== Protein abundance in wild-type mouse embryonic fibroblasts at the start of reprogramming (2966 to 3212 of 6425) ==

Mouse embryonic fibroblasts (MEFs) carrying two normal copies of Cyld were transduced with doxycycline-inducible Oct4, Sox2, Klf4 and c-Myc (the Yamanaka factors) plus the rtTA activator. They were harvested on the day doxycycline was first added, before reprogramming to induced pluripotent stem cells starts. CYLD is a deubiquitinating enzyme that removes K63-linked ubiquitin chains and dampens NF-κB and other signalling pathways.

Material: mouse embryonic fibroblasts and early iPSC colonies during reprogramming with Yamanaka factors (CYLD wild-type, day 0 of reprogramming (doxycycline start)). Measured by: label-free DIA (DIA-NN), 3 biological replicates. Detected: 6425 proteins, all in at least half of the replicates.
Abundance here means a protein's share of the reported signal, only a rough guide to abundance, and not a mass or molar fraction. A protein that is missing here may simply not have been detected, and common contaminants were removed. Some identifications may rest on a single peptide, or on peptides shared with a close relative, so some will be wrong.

Coiled-coil domain-containing protein 93 (Ccdc93); 36 ppm
Lysine-rich nucleolar protein 1 (Knop1); 36 ppm
Haloacid dehalogenase-like hydrolase domain-containing 5 (Hdhd5); 36 ppm
Protein-glutamine gamma-glutamyltransferase 2 (Tgm2); 36 ppm
Mitochondrial carrier homolog 1 (Mtch1); 36 ppm
Tight junction-associated protein 1 (Tjap1); 36 ppm
Negative elongation factor E (Nelfe); 36 ppm
Stomatin-like protein 3 (Stoml3); 36 ppm
Adhesion G protein-coupled receptor E5 (Adgre5); 36 ppm
SH2/SH3 adapter protein Nck1 (Nck1); 36 ppm
Sulfide:quinone oxidoreductase, mitochondrial (Sqor); 36 ppm
Histone H1.3 (H1-3); 36 ppm
Rab9 effector protein with kelch motifs (Rabepk); 36 ppm
Sorting nexin-4 (Snx4); 36 ppm
Kinesin-like protein KIF21A (Kif21a); 36 ppm
Immunoglobulin-binding protein 1 (Igbp1); 36 ppm
DNA-directed RNA polymerase I subunit RPA1 (Polr1a); 36 ppm
Zinc finger protein 330 (Znf330); 36 ppm
Transcription initiation factor IIB (Gtf2b); 36 ppm
Lariat debranching enzyme (Dbr1); 36 ppm
Protein scribble homolog (Scrib); 36 ppm
Transducin beta-like protein 2 (Tbl2); 36 ppm
DNA ligase 3 (Lig3); 36 ppm
Serine/threonine-protein kinase SIK3 (Sik3); 36 ppm
DnaJ homolog subfamily C member 9 (Dnajc9); 36 ppm
CD2 antigen cytoplasmic tail-binding protein 2 (Cd2bp2); 36 ppm
Anamorsin (Ciapin1); 36 ppm
ATPase family AAA domain-containing protein 2 (Atad2); 36 ppm
Rho-related GTP-binding protein RhoD (Rhod); 36 ppm
Vesicle-associated membrane protein 7 (Vamp7); 36 ppm
Protein YIPF6 (Yipf6); 36 ppm
Small ribosomal subunit protein uS12m (Mrps12); 36 ppm
ADP-ribosylhydrolase ARH3 (Adprs); 36 ppm
RNA polymerase II-associated protein 3 (Rpap3); 36 ppm
Kinesin-like protein KIFC1 (Kifc1); 36 ppm
DNA methyltransferase 1-associated protein 1 (Dmap1); 36 ppm
Translation initiation factor IF-2, mitochondrial (Mtif2); 36 ppm
Coiled-coil and C2 domain-containing protein 1A (Cc2d1a); 36 ppm
E3 ubiquitin-protein ligase RNF114 (Rnf114); 36 ppm
Spermatogenesis-associated serine-rich protein 2 (Spats2); 36 ppm
Ubiquitin conjugation factor E4 B (Ube4b); 36 ppm
NADH dehydrogenase [ubiquinone] 1 alpha subcomplex assembly factor 3 (Ndufaf3); 36 ppm
Transcription elongation factor SPT4-A (Supt4h1a/Supt4h1b); 36 ppm
Huntingtin-interacting protein 1 (Hip1); 36 ppm
Polycystin-2 (Pkd2); 36 ppm
Protein jagged-1 (Jag1); 36 ppm
Cytochrome c oxidase subunit 5A, mitochondrial (Cox5a); 36 ppm
RING-type E3 ubiquitin-protein ligase PPIL2 (Ppil2); 36 ppm
Snf2-related CREBBP activator protein (Srcap); 36 ppm
CLIP-associating protein 2 (Clasp2); 36 ppm
Nuclear pore glycoprotein p62 (Nup62); 36 ppm
Protein FAM114A2 (Fam114a2); 36 ppm
Atlastin-2 (Atl2); 36 ppm
Peptidyl-prolyl cis-trans isomerase G (Ppig); 35 ppm
Pre-mRNA-splicing factor 38B (Prpf38b); 35 ppm
RNA polymerase-associated protein LEO1 (Leo1); 35 ppm
Serine/threonine-protein kinase MARK2 (Mark2); 35 ppm
G2/mitotic-specific cyclin-B1 (Ccnb1); 35 ppm
PHD finger protein 6 (Phf6); 35 ppm
DCC-interacting protein 13-alpha (Appl1); 35 ppm
Transmembrane protein 256 (Tmem256); 35 ppm
Importin-9 (Ipo9); 35 ppm
CST complex subunit CTC1 (Ctc1); 35 ppm
Integrator complex subunit 2 (Ints2); 35 ppm
Glutamine amidotransferase-like class 1 domain-containing protein 3, mitochondrial (Gatd3); 35 ppm
Coiled-coil-helix-coiled-coil-helix domain-containing protein 7 (Chchd7); 35 ppm
Ras GTPase-activating protein 4 (Rasa4); 35 ppm
Family with sequence similarity 8, member A1 (Fam8a1); 35 ppm
Translation initiation factor eIF2B subunit alpha (Eif2b1); 35 ppm
Transmembrane emp24 domain-containing protein 3 (Tmed3); 35 ppm
1,5-anhydro-D-fructose reductase (Akr1e2); 35 ppm
Acylamino-acid-releasing enzyme (Apeh); 35 ppm
Erbin (Erbin); 35 ppm
Polycomb protein EED (Eed); 35 ppm
Guanine nucleotide-binding protein G(I)/G(S)/G(O) subunit gamma-5 (Gng5); 35 ppm
Translocator protein (Tspo); 35 ppm
Protein phosphatase 1 regulatory subunit 7 (Ppp1r7); 35 ppm
NFU1 iron-sulfur cluster scaffold homolog, mitochondrial (Nfu1); 35 ppm
Histone-lysine N-methyltransferase EZH1 (Ezh1); 35 ppm
Zinc finger protein 512 (Znf512); 35 ppm
Serine/threonine-protein kinase Nek7 (Nek7); 35 ppm
Protein phosphatase 1 regulatory subunit 14B (Ppp1r14b); 35 ppm
Rab GTPase-activating protein 1 (Rabgap1); 35 ppm
Phospholipase D1 (Pld1); 35 ppm
Disintegrin and metalloproteinase domain-containing protein 17 (Adam17); 35 ppm
Hepatoma-derived growth factor-related protein 2 (Hdgfl2); 35 ppm
V-type proton ATPase subunit a (Tcirg1); 35 ppm
Small ribosomal subunit protein mS25 (Mrps25); 35 ppm
Angiopoietin-related protein 2 (Angptl2); 35 ppm
(E3-independent) E2 ubiquitin-conjugating enzyme UBE2O (Ube2o); 35 ppm
Armadillo repeat-containing X-linked protein 3 (Armcx3); 35 ppm
Mothers against decapentaplegic homolog 2 (Smad2/Smad3); 35 ppm
General transcription factor 3C polypeptide 1 (Gtf3c1); 35 ppm
Ubiquitin-conjugating enzyme E2 S (Ube2s); 35 ppm
LIM and senescent cell antigen-like-containing domain protein 2 (Lims2/Lims1); 35 ppm
Selenoprotein H (Selenoh); 35 ppm
Cholesin (Chlsn); 35 ppm
Conserved oligomeric Golgi complex subunit 7 (Cog7); 35 ppm
Anthrax toxin receptor 1 (Antxr1); 35 ppm
Lysosomal acid phosphatase (Acp2); 35 ppm
Apoptotic protease-activating factor 1 (Apaf1); 35 ppm
D-glucuronyl C5-epimerase (Glce); 35 ppm
Solute carrier family 25 member 33 (Slc25a33); 35 ppm
Evolutionarily conserved signaling intermediate in Toll pathway, mitochondrial (Ecsit); 35 ppm
Gremlin-2 (Grem2); 35 ppm
Putative helicase MOV-10 (Mov10); 35 ppm
NADH dehydrogenase [ubiquinone] iron-sulfur protein 8, mitochondrial (Ndufs8); 35 ppm
Progranulin (Grn); 35 ppm
Splicing factor C9orf78 homolog (Q3TQI7); 34 ppm
5'-3' exoribonuclease 1 (Xrn1); 34 ppm
Beta-1,4-galactosyltransferase 1 (B4galt1); 34 ppm
mRNA export factor GLE1 (Gle1); 34 ppm
Translocating chain-associated membrane protein 2 (Tram2); 34 ppm
G2 and S phase-expressed protein 1 (Gtse1); 34 ppm
Zinc finger protein 516 (Znf516); 34 ppm
Exportin-6 (Xpo6); 34 ppm
Protein-S-isoprenylcysteine O-methyltransferase (Icmt); 34 ppm
Leucine-rich repeat transmembrane protein FLRT2 (Flrt2); 34 ppm
U3 small nucleolar ribonucleoprotein protein MPP10 (Mphosph10); 34 ppm
Protein misato homolog 1 (Msto1); 34 ppm
Neutral cholesterol ester hydrolase 1 (Nceh1); 34 ppm
Dr1-associated corepressor (Drap1); 34 ppm
Trimethyllysine dioxygenase, mitochondrial (Tmlhe); 34 ppm
CXXC-type zinc finger protein 1 (Cxxc1); 34 ppm
Serine/threonine-protein phosphatase 6 regulatory subunit 3 (Ppp6r3); 34 ppm
Guanine nucleotide-binding protein G(s) subunit alpha isoforms XLas (Gnas); 34 ppm
Sorting nexin-30 (Snx30); 34 ppm
Transmembrane 9 superfamily member 1 (Tm9sf1); 34 ppm
Electron transfer flavoprotein-ubiquinone oxidoreductase, mitochondrial (Etfdh); 34 ppm
Prefoldin subunit 3 (Vbp1); 34 ppm
Large ribosomal subunit protein mL65 (Mrps30); 34 ppm
Actin-related protein 2/3 complex subunit 5-like protein (Arpc5l); 34 ppm
Large ribosomal subunit protein bL12m (Mrpl12); 34 ppm
Large ribosomal subunit protein uL13m (Mrpl13); 34 ppm
EPM2A-interacting protein 1 (Epm2aip1); 34 ppm
Leucine carboxyl methyltransferase 1 (Lcmt1); 34 ppm
EGF-containing fibulin-like extracellular matrix protein 2 (Efemp2); 34 ppm
Major facilitator superfamily domain-containing protein 10 (Mfsd10); 34 ppm
Large ribosomal subunit protein bL35m (Mrpl35); 34 ppm
Thioredoxin reductase 3 (Txnrd3); 34 ppm
Anaphase-promoting complex subunit 5 (Anapc5); 34 ppm
Protein Shroom2 (Shroom2); 34 ppm
Beta-centractin (Actr1b); 34 ppm
Tudor domain-containing protein 3 (Tdrd3); 34 ppm
NADPH-dependent 3-demethoxyubiquinone 3-hydroxylase, mitochondrial (Coq7); 34 ppm
Ubiquitin-protein ligase E3A (Ube3a); 34 ppm
Transforming acidic coiled-coil-containing protein 1 (Tacc1); 34 ppm
Protein YIF1A (Yif1a); 34 ppm
N-acetylglucosamine-6-phosphate deacetylase (Amdhd2); 34 ppm
Delta(3,5)-Delta(2,4)-dienoyl-CoA isomerase, mitochondrial (Ech1); 34 ppm
Oxysterol-binding protein-related protein 6 (Osbpl6/Osbpl3); 34 ppm
Distal membrane-arm assembly complex protein 1 (Dmac1); 34 ppm
Rho GTPase-activating protein 10 (Arhgap10); 34 ppm
E3 ubiquitin-protein ligase UBR5 (Ubr5); 34 ppm
Heme oxygenase 2 (Hmox2); 34 ppm
Calcium-transporting ATPase type 2C member 1 (Atp2c1); 34 ppm
Chloride channel CLIC-like protein 1 (Clcc1); 34 ppm
Zinc finger protein 281 (Znf281); 34 ppm
L-2-hydroxyglutarate dehydrogenase, mitochondrial (L2hgdh); 34 ppm
Coiled-coil domain-containing protein 127 (Ccdc127); 34 ppm
TRPM8 channel-associated factor 2 (Tcaf2); 34 ppm
Aminoacylase-1 (Acy1); 34 ppm
WD repeat-containing protein 75 (Wdr75); 34 ppm
tRNA (adenine(58)-N(1))-methyltransferase catalytic subunit TRMT61A (Trmt61a); 34 ppm
Nucleoporin p58/p45 (Nup58); 34 ppm
Interferon-stimulated 20 kDa exonuclease-like 2 (Isg20l2); 34 ppm
Large ribosomal subunit protein mL62 (Mrpl58); 34 ppm
Polyribonucleotide nucleotidyltransferase 1, mitochondrial (Pnpt1); 34 ppm
Tumor susceptibility gene 101 protein (Tsg101); 34 ppm
Succinate dehydrogenase [ubiquinone] cytochrome b small subunit, mitochondrial (Sdhd); 34 ppm
Diphthine--ammonia ligase (Dph6); 34 ppm
Nucleolar protein 12 (Nol12); 34 ppm
Transmembrane protein 263 (Tmem263); 34 ppm
Lysine-specific demethylase 2A (Kdm2a); 34 ppm
Tyrosine-protein kinase transmembrane receptor ROR2 (Ror2); 34 ppm
Uncharacterized protein C1orf198 homolog (Q8C3W1); 34 ppm
Coatomer subunit zeta-1 (Copz1); 34 ppm
Serine/threonine-protein kinase PAK 2 (Pak2); 34 ppm
Hydroxysteroid dehydrogenase-like protein 2 (Hsdl2); 34 ppm
Lymphocyte antigen 6E (Ly6e); 34 ppm
ADP-ribosylation factor-like protein 3 (Arl3); 34 ppm
Carboxy-terminal domain RNA polymerase II polypeptide A small phosphatase 1 (Ctdsp1); 34 ppm
Adipocyte enhancer-binding protein 1 (Aebp1); 34 ppm
ATP-dependent (S)-NAD(P)H-hydrate dehydratase (Naxd); 34 ppm
Rab11 family-interacting protein 5 (Rab11fip5); 34 ppm
Tyrosine-protein kinase Yes (Yes1); 34 ppm
Protein NDRG3 (Ndrg3); 33 ppm
Proteasome assembly chaperone 2 (Psmg2); 33 ppm
Transmembrane protein 11, mitochondrial (Tmem11); 33 ppm
Endoplasmic reticulum metallopeptidase 1 (Ermp1); 33 ppm
E3 ubiquitin-protein ligase MGRN1 (Mgrn1); 33 ppm
Protein-lysine N-trimethyltransferase SMYD5 (Smyd5); 33 ppm
Prostaglandin F2 receptor negative regulator (Ptgfrn); 33 ppm
Carbonyl reductase [NADPH] 3 (Cbr3); 33 ppm
Microtubule cross-linking factor 2 (Mtcl2); 33 ppm
Methylcrotonoyl-CoA carboxylase beta chain, mitochondrial (Mccc2); 33 ppm
Serine beta-lactamase-like protein LACTB, mitochondrial (Lactb); 33 ppm
Anaphase-promoting complex subunit 4 (Anapc4); 33 ppm
Protein polybromo-1 (Pbrm1); 33 ppm
Mitogen-activated protein kinase 14 (Mapk14); 33 ppm
THO complex subunit 6 homolog (Thoc6); 33 ppm
Mitochondrial inner membrane m-AAA protease component paraplegin (Spg7); 33 ppm
Kinesin-like protein KIF2C (Kif2c); 33 ppm
UBX domain-containing protein 7 (Ubxn7); 33 ppm
Torsin-1A-interacting protein 2 (Tor1aip2); 33 ppm
Renin receptor (Atp6ap2); 33 ppm
MARVEL domain-containing protein 1 (Marveld1); 33 ppm
GDP-fucose protein O-fucosyltransferase 2 (Pofut2); 33 ppm
U3 small nucleolar ribonucleoprotein protein IMP4 (Imp4); 33 ppm
Probable E3 ubiquitin-protein ligase HERC4 (Herc4); 33 ppm
Uncharacterized protein C19orf47 homolog (Q8R3Y5); 33 ppm
Pericentriolar material 1 protein (Pcm1); 33 ppm
Msx2-interacting protein (Spen); 33 ppm
Exosome complex component RRP43 (Exosc8); 33 ppm
SLIT-ROBO Rho GTPase-activating protein 2 (Srgap2); 33 ppm
Coiled-coil domain-containing protein 25 (Ccdc25); 33 ppm
Structural maintenance of chromosomes protein 6 (Smc6); 33 ppm
L-xylulose reductase (Dcxr); 33 ppm
3-mercaptopyruvate sulfurtransferase (Mpst); 33 ppm
Lysosomal thioesterase PPT2 (Ppt2); 33 ppm
rRNA-processing protein FCF1 homolog (Fcf1); 33 ppm
Pre-mRNA-splicing factor CWC22 homolog (Cwc22); 33 ppm
Vacuolar protein-sorting-associated protein 25 (Vps25); 33 ppm
5'-AMP-activated protein kinase subunit beta-1 (Prkab1); 33 ppm
B-cell receptor-associated protein 29 (Bcap29); 33 ppm
Kinesin-like protein KIF7 (Kif7); 33 ppm
SID1 transmembrane family member 2 (Sidt2/Myo5a); 33 ppm
Histidine--tRNA ligase, mitochondrial (Hars2); 33 ppm
ATPase MORC2A (Morc2a); 33 ppm
Polypeptide N-acetylgalactosaminyltransferase 18 (Galnt18); 33 ppm
Tight junction protein 2 (Tjp2); 33 ppm
Netrin receptor UNC5B (Unc5b); 33 ppm
Large ribosomal subunit protein mL41 (Mrpl41); 33 ppm
Armadillo repeat-containing protein 8 (Armc8); 33 ppm
Papillary Renal Cell carcinoma (Translocation-associated) (Prcc); 33 ppm
Uridine-cytidine kinase-like 1 (Uckl1); 33 ppm
HAUS augmin-like complex subunit 3 (Haus3); 32 ppm
Rho guanine nucleotide exchange factor 40 (Arhgef40); 32 ppm
Vesicle transport through interaction with t-SNAREs homolog 1B (Vti1b); 32 ppm
MAP/microtubule affinity-regulating kinase 3 (Mark3/Mark2); 32 ppm
MICAL-like protein 2 (Micall2); 32 ppm
Peroxisomal membrane protein PEX14 (Pex14); 32 ppm
Vascular endothelial growth factor receptor 2 (Kdr); 32 ppm
Bromodomain-containing protein 3 (Brd3); 32 ppm
Peptide chain release factor 1-like, mitochondrial (Mtrf1l); 32 ppm
GRB10-interacting GYF protein 2 (Gigyf2); 32 ppm
Galectin-9 (Lgals9); 32 ppm